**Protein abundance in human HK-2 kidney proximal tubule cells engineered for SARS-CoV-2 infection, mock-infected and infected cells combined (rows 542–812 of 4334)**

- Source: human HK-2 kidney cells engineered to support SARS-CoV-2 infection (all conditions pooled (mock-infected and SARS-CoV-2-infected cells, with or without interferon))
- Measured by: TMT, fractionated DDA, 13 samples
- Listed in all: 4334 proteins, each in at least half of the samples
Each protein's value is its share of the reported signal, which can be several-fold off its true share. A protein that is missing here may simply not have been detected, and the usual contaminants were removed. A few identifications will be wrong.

PABPC4 (Polyadenylate-binding protein 4): 0.047%; CAD (Multifunctional protein CAD): 0.047%; RPS17 (Small ribosomal subunit protein eS17): 0.047%; GSTO1 (Glutathione S-transferase omega-1): 0.047%; ERO1A (ERO1-like protein alpha): 0.047%; PTPN11 (Tyrosine-protein phosphatase non-receptor type 11): 0.047%; RPL30 (Large ribosomal subunit protein eL30): 0.047%; ABCE1 (ATP-binding cassette sub-family E member 1): 0.047%; EIF5B (Eukaryotic translation initiation factor 5B): 0.047%; UBAP2L (Ubiquitin-associated protein 2-like): 0.047%; SLC25A5 (ADP/ATP translocase 2): 0.047%; EGFR (Epidermal growth factor receptor): 0.047%; CHCHD3 (MICOS complex subunit MIC19): 0.047%; EIF4G2 (Eukaryotic translation initiation factor 4 gamma 2): 0.046%; HMGA2 (High mobility group protein HMGI-C): 0.046%; OPA1 (Dynamin-like GTPase OPA1, mitochondrial): 0.046%; EIF3J (Eukaryotic translation initiation factor 3 subunit J): 0.046%; OLA1 (Obg-like ATPase 1): 0.046%; SSRP1 (FACT complex subunit SSRP1): 0.046%; IKBIP (Inhibitor of nuclear factor kappa-B kinase-interacting protein): 0.046%; SUB1 (Activated RNA polymerase II transcriptional coactivator p15): 0.046%; HKDC1 (Hexokinase HKDC1): 0.046%; RPS24 (Small ribosomal subunit protein eS24): 0.046%; PABPN1 (Polyadenylate-binding protein 2): 0.046%; VASP (Vasodilator-stimulated phosphoprotein): 0.046%; PNN (Pinin): 0.045%.
TGFBI (Transforming growth factor-beta-induced protein ig-h3): 0.045%; SMS (Spermine synthase): 0.045%; PSPC1 (Paraspeckle component 1): 0.045%; SF3B3 (Splicing factor 3B subunit 3): 0.045%; HLA-A (HLA class I histocompatibility antigen, A alpha chain): 0.045%; PGM3 (Phosphoacetylglucosamine mutase): 0.045%; FH (Fumarate hydratase, mitochondrial): 0.045%; GFPT1 (Glutamine--fructose-6-phosphate aminotransferase [isomerizing] 1): 0.045%; SUMO2 (Small ubiquitin-related modifier 2): 0.045%; MYO1B (Unconventional myosin-Ib): 0.045%; PDCD5 (Programmed cell death protein 5): 0.045%; EFHD2 (EF-hand domain-containing protein D2): 0.045%; HNRNPH3 (Heterogeneous nuclear ribonucleoprotein H3): 0.045%; RPS20 (Small ribosomal subunit protein uS10): 0.045%; TMOD3 (Tropomodulin-3): 0.045%; CSRP1 (Cysteine and glycine-rich protein 1): 0.045%; AGRN (Agrin): 0.044%; S100A10 (Protein S100-A10): 0.044%; CDC42 (Cell division control protein 42 homolog): 0.044%; MAPRE1 (Microtubule-associated protein RP/EB family member 1): 0.044%; TFAM (Transcription factor A, mitochondrial): 0.044%; PUF60 (Poly(U)-binding-splicing factor PUF60): 0.044%; ANXA4 (Annexin A4): 0.044%; DARS1 (Aspartate--tRNA ligase, cytoplasmic): 0.044%; CRYZ (Quinone oxidoreductase): 0.044%; TCEA1 (Transcription elongation factor A protein 1): 0.044%.
EIF4A3 (Eukaryotic initiation factor 4A-III): 0.044%; ATP2B1 (Plasma membrane calcium-transporting ATPase 1): 0.044%; PTBP1 (Polypyrimidine tract-binding protein 1): 0.044%; HMGCS1 (Hydroxymethylglutaryl-CoA synthase, cytoplasmic): 0.044%; ARPC1B (Actin-related protein 2/3 complex subunit 1B): 0.044%; PHF6 (PHD finger protein 6): 0.043%; DDX42 (ATP-dependent RNA helicase DDX42): 0.043%; RPS21 (Small ribosomal subunit protein eS21): 0.043%; CBR1 (Carbonyl reductase [NADPH] 1): 0.043%; UGDH (UDP-glucose 6-dehydrogenase): 0.043%; PBDC1 (Protein PBDC1): 0.043%; ATXN2L (Ataxin-2-like protein): 0.043%; COLGALT1 (Procollagen galactosyltransferase 1): 0.043%; TRIP10 (Cdc42-interacting protein 4): 0.043%; PALM2AKAP2 (PALM2-AKAP2 fusion protein): 0.043%; NOP2 (28S rRNA (cytosine(4447)-C(5))-methyltransferase): 0.043%; EIF3G (Eukaryotic translation initiation factor 3 subunit G): 0.043%; RALA (Ras-related protein Ral-A): 0.042%; PYGL (Glycogen phosphorylase, liver form): 0.042%; CLIP1 (CAP-Gly domain-containing linker protein 1): 0.042%; USO1 (General vesicular transport factor p115): 0.042%; CEP170 (Centrosomal protein of 170 kDa): 0.042%; RPL22 (Large ribosomal subunit protein eL22): 0.042%; SPATS2L (SPATS2-like protein): 0.042%; MYO1C (Unconventional myosin-Ic): 0.042%; RPS16 (Small ribosomal subunit protein uS9): 0.042%.
RPL31 (Large ribosomal subunit protein eL31): 0.042%; CNN2 (Calponin-2): 0.042%; HADHB (Trifunctional enzyme subunit beta, mitochondrial): 0.042%; ENAH (Protein enabled homolog): 0.042%; GOLGB1 (Golgin subfamily B member 1): 0.042%; PRPF4 (U4/U6 small nuclear ribonucleoprotein Prp4): 0.042%; UQCRC1 (Cytochrome b-c1 complex subunit 1, mitochondrial): 0.042%; GNB2 (Guanine nucleotide-binding protein G(I)/G(S)/G(T) subunit beta-2): 0.042%; BAG2 (BAG family molecular chaperone regulator 2): 0.042%; FKBP10 (Peptidyl-prolyl cis-trans isomerase FKBP10): 0.042%; API5 (Apoptosis inhibitor 5): 0.041%; PLIN2 (Perilipin-2): 0.041%; MVP (Major vault protein): 0.041%; RPS25 (Small ribosomal subunit protein eS25): 0.041%; MAT2A (S-adenosylmethionine synthase isoform type-2): 0.041%; RPS27 (Small ribosomal subunit protein eS27): 0.041%; AHNAK2 (Protein AHNAK2): 0.041%; MANF (Mesencephalic astrocyte-derived neurotrophic factor): 0.041%; GLRX3 (Glutaredoxin-3): 0.041%; HNRNPUL1 (Heterogeneous nuclear ribonucleoprotein U-like protein 1): 0.041%; SNRNP70 (U1 small nuclear ribonucleoprotein 70 kDa): 0.041%; ACADVL (Very long-chain specific acyl-CoA dehydrogenase, mitochondrial): 0.041%; UBE2L3/UBE2L5 (Ubiquitin-conjugating enzyme E2 L3): 0.041%; RPL18A (Large ribosomal subunit protein eL20): 0.041%; MAGED2 (Melanoma-associated antigen D2): 0.041%; NUTF2 (Nuclear transport factor 2): 0.041%.
RPL21 (Large ribosomal subunit protein eL21): 0.041%; PRDX4 (Peroxiredoxin-4): 0.04%; PSME3 (Proteasome activator complex subunit 3): 0.04%; TFG (Protein TFG): 0.04%; BUB3 (Mitotic checkpoint protein BUB3): 0.04%; ATAD3B (ATPase family AAA domain-containing protein 3B): 0.04%; ECHS1 (Enoyl-CoA hydratase, mitochondrial): 0.04%; BAZ1B (Tyrosine-protein kinase BAZ1B): 0.04%; ALYREF (THO complex subunit 4): 0.04%; RPL15 (Large ribosomal subunit protein eL15): 0.04%; MTA2 (Metastasis-associated protein MTA2): 0.04%; PRPF19 (Pre-mRNA-processing factor 19): 0.04%; CRABP2 (Cellular retinoic acid-binding protein 2): 0.04%; DBI (Acyl-CoA-binding protein): 0.04%; SPAG9 (C-Jun-amino-terminal kinase-interacting protein 4): 0.04%; YWHAH (14-3-3 protein eta): 0.039%; IARS1 (Isoleucine--tRNA ligase, cytoplasmic): 0.039%; COX5B (Cytochrome c oxidase subunit 5B, mitochondrial): 0.039%; DDX19A (ATP-dependent RNA helicase DDX19A): 0.039%; CSE1L (Exportin-2): 0.039%; PSMA3 (Proteasome subunit alpha type-3): 0.039%; ARFGAP3 (ADP-ribosylation factor GTPase-activating protein 3): 0.039%; IDH1 (Isocitrate dehydrogenase [NADP] cytoplasmic): 0.039%; UGP2 (UTP--glucose-1-phosphate uridylyltransferase): 0.039%; RPL23 (Large ribosomal subunit protein uL14): 0.039%; COPB1 (Coatomer subunit beta): 0.039%.
PSMD4 (26S proteasome non-ATPase regulatory subunit 4): 0.039%; MARS1 (Methionine--tRNA ligase, cytoplasmic): 0.039%; STXBP3 (Syntaxin-binding protein 3): 0.039%; METAP2 (Methionine aminopeptidase 2): 0.038%; AP2B1 (AP-2 complex subunit beta): 0.038%; TUBB8 (Tubulin beta-8 chain): 0.038%; PSMB7 (Proteasome subunit beta type-7): 0.038%; RRAD (GTP-binding protein RAD): 0.038%; IDH2 (Isocitrate dehydrogenase [NADP], mitochondrial): 0.038%; GFM1 (Elongation factor G, mitochondrial): 0.038%; FABP5 (Fatty acid-binding protein 5): 0.038%; FHL1 (Four and a half LIM domains protein 1): 0.038%; RPL36A (Large ribosomal subunit protein eL42): 0.038%; RPS15A (Small ribosomal subunit protein uS8): 0.038%; ANXA3 (Annexin A3): 0.038%; PRMT1 (Protein arginine N-methyltransferase 1): 0.038%; UMPS (Uridine 5'-monophosphate synthase): 0.038%; RBM25 (RNA-binding protein 25): 0.038%; ILF2 (Interleukin enhancer-binding factor 2): 0.038%; XPNPEP1 (Xaa-Pro aminopeptidase 1): 0.038%; TPD52L2 (Tumor protein D54): 0.038%; DNAJC8 (DnaJ homolog subfamily C member 8): 0.038%; NSFL1C (NSFL1 cofactor p47): 0.038%; DNAJC9 (DnaJ homolog subfamily C member 9): 0.038%; PAFAH1B1 (Platelet-activating factor acetylhydrolase IB subunit beta): 0.038%; PFDN2 (Prefoldin subunit 2): 0.038%.
U2AF2 (Splicing factor U2AF 65 kDa subunit): 0.038%; NUCB1 (Nucleobindin-1): 0.038%; PPIF (Peptidyl-prolyl cis-trans isomerase F, mitochondrial): 0.038%; RSL1D1 (Ribosomal L1 domain-containing protein 1): 0.038%; RPL27A (Large ribosomal subunit protein uL15): 0.038%; LARP1 (La-related protein 1): 0.038%; NAA15 (N-alpha-acetyltransferase 15, NatA auxiliary subunit): 0.037%; CNN3 (Calponin-3): 0.037%; PSMC4 (26S proteasome regulatory subunit 6B): 0.037%; MTPN (Myotrophin): 0.037%; CA2 (Carbonic anhydrase 2): 0.037%; DAZAP1 (DAZ-associated protein 1): 0.037%; CDC5L (Cell division cycle 5-like protein): 0.037%; DNMT1 (DNA (cytosine-5)-methyltransferase 1): 0.037%; CUL1 (Cullin-1): 0.037%; MT2A/MT1G/MT1M (Metallothionein-2): 0.037%; SNRPD2 (Small nuclear ribonucleoprotein Sm D2): 0.037%; FKBP1A (Peptidyl-prolyl cis-trans isomerase FKBP1A): 0.037%; VBP1 (Prefoldin subunit 3): 0.037%; RAI14 (Ankycorbin): 0.037%; PNP (Purine nucleoside phosphorylase): 0.037%; TXLNA (Alpha-taxilin): 0.037%; H3C15 (Histone H3.2): 0.037%; SRSF9 (Serine/arginine-rich splicing factor 9): 0.037%; SON (Protein SON): 0.037%; 9b (ORF9b protein) from Severe acute respiratory syndrome coronavirus 2: 0.036%.
SRP9 (Signal recognition particle 9 kDa protein): 0.036%; EIF1AX/EIF1AY (Eukaryotic translation initiation factor 1A, X-chromosomal): 0.036%; CAVIN1 (Caveolae-associated protein 1): 0.036%; ETFB (Electron transfer flavoprotein subunit beta): 0.036%; KRT19 (Keratin, type I cytoskeletal 19): 0.036%; NMT1 (Glycylpeptide N-tetradecanoyltransferase 1): 0.036%; CLIC4 (Chloride intracellular channel protein 4): 0.036%; PRPS1 (Ribose-phosphate pyrophosphokinase 1): 0.036%; ACAT1 (Acetyl-CoA acetyltransferase, mitochondrial): 0.036%; IPO5 (Importin-5): 0.036%; HP1BP3 (Heterochromatin protein 1-binding protein 3): 0.035%; ELOB (Elongin-B): 0.035%; TP53BP1 (TP53-binding protein 1): 0.035%; CHORDC1 (Cysteine and histidine-rich domain-containing protein 1): 0.035%; EIF2A (Eukaryotic translation initiation factor 2A): 0.035%; RPL35A (Large ribosomal subunit protein eL33): 0.035%; SRSF6 (Serine/arginine-rich splicing factor 6): 0.035%; MCTS1/MCTS2 (Malignant T-cell-amplified sequence 1): 0.035%; MRTO4 (mRNA turnover protein 4 homolog): 0.035%; PSMD13 (26S proteasome non-ATPase regulatory subunit 13): 0.035%; PFAS (Phosphoribosylformylglycinamidine synthase): 0.035%; PDS5A (Sister chromatid cohesion protein PDS5 homolog A): 0.035%; PGD (6-phosphogluconate dehydrogenase, decarboxylating): 0.035%; CAPRIN1 (Caprin-1): 0.035%; AK4 (Adenylate kinase 4, mitochondrial): 0.035%; RBM12 (RNA-binding protein 12): 0.035%.
EIF3I (Eukaryotic translation initiation factor 3 subunit I): 0.035%; SRP14 (Signal recognition particle 14 kDa protein): 0.035%; VRK1 (Serine/threonine-protein kinase VRK1): 0.035%; PCNP (PEST proteolytic signal-containing nuclear protein): 0.034%; BAG3 (BAG family molecular chaperone regulator 3): 0.034%; SKP1 (S-phase kinase-associated protein 1): 0.034%; PSMB1 (Proteasome subunit beta type-1): 0.034%; ATP5PB (ATP synthase peripheral stalk subunit b, mitochondrial): 0.034%; BANF1 (Barrier-to-autointegration factor): 0.034%; SLC25A3 (Solute carrier family 25 member 3): 0.034%; AHSA1 (Activator of 90 kDa heat shock protein ATPase homolog 1): 0.034%; RHOC (Rho-related GTP-binding protein RhoC): 0.034%; COPS4 (COP9 signalosome complex subunit 4): 0.034%; YWHAG (14-3-3 protein gamma): 0.034%; MTDH (Protein LYRIC): 0.034%; EDF1 (Endothelial differentiation-related factor 1): 0.034%; ATP5PO (ATP synthase peripheral stalk subunit OSCP, mitochondrial): 0.034%; SGTA (Small glutamine-rich tetratricopeptide repeat-containing protein alpha): 0.034%; SRP68 (Signal recognition particle subunit SRP68): 0.034%; FBL (rRNA 2'-O-methyltransferase fibrillarin): 0.034%; RPL34 (Large ribosomal subunit protein eL34): 0.034%; SNX6 (Sorting nexin-6): 0.034%; ERH (Enhancer of rudimentary homolog): 0.034%; SF3A3 (Splicing factor 3A subunit 3): 0.034%; EIF2AK2 (Interferon-induced, double-stranded RNA-activated protein kinase): 0.034%; AMPD2 (AMP deaminase 2): 0.034%.
YWHAB (14-3-3 protein beta/alpha): 0.034%; PYGB (Glycogen phosphorylase, brain form): 0.034%; ZRANB2 (Zinc finger Ran-binding domain-containing protein 2): 0.034%; NUDT5 (ADP-sugar pyrophosphatase): 0.034%; PSMA2 (Proteasome subunit alpha type-2): 0.034%; SYAP1 (Synapse-associated protein 1): 0.034%; PRPF6 (Pre-mRNA-processing factor 6): 0.034%; TRMT10C (tRNA methyltransferase 10 homolog C): 0.034%; DIAPH1 (Protein diaphanous homolog 1): 0.034%; ELOC (Elongin-C): 0.034%; ERP44 (Endoplasmic reticulum resident protein 44): 0.033%; SAE1 (SUMO-activating enzyme subunit 1): 0.033%; COX4I1 (Cytochrome c oxidase subunit 4 isoform 1, mitochondrial): 0.033%; CNPY2 (Protein canopy homolog 2): 0.033%; BSG (Basigin): 0.033%; RCC1 (Regulator of chromosome condensation): 0.033%; NAA50 (N-alpha-acetyltransferase 50): 0.033%; LIMS1/LIMS2 (LIM and senescent cell antigen-like-containing domain protein 1): 0.033%; PDHB (Pyruvate dehydrogenase E1 component subunit beta, mitochondrial): 0.033%; DNAJB1 (DnaJ homolog subfamily B member 1): 0.033%; TXNL1 (Thioredoxin-like protein 1): 0.033%; CRIP2 (Cysteine-rich protein 2): 0.033%; SARS1 (Serine--tRNA ligase, cytoplasmic): 0.033%; ACTR1A (Alpha-centractin): 0.033%; ENO2 (Gamma-enolase): 0.033%; DDX18 (ATP-dependent RNA helicase DDX18): 0.033%.
MSH6 (DNA mismatch repair protein Msh6): 0.033%; LMAN1 (Protein ERGIC-53): 0.033%; RARS1 (Arginine--tRNA ligase, cytoplasmic): 0.033%; QKI (KH domain-containing RNA-binding protein QKI): 0.033%; RPL26/RPL26L1 (Large ribosomal subunit protein uL24): 0.033%; UBE2M (NEDD8-conjugating enzyme Ubc12): 0.033%; PDIA5 (Protein disulfide-isomerase A5): 0.033%; CCDC124 (Coiled-coil domain-containing protein 124): 0.033%; SUGT1 (Protein SGT1 homolog): 0.033%; NNMT (Nicotinamide N-methyltransferase): 0.033%; RPS5 (Small ribosomal subunit protein uS7): 0.033%.